Zymomonas mobilis ZMO0962 – N-acetylglucosamine-6-phosphate deacetylase

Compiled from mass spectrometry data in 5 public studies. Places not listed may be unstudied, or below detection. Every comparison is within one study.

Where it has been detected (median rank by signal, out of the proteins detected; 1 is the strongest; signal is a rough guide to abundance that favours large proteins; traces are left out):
* cultured cells | no. 870 of 1500 (5 studies, 720 to 1100)

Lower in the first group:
* cellobiose-adapted growth vs glucose growth, in cell pellets of Zymomonas mobilis ZM4 expressing Caulobacter crescentus glycosyl hydrolase GH3: 1.7-fold (n=3)
* ammonium-limited shift to N2 fixation (2 h) vs ammonium-replete control at 2 h, in anaerobic minimal-medium cultures of Zymomonas mobilis ZM4 grown on glucose: 1.5-fold (n=2)
* 6 h vs first sample during ammonium-limited shift to N2 fixation, in anaerobic minimal-medium cultures of Zymomonas mobilis ZM4 grown on glucose: 2-fold (n=3)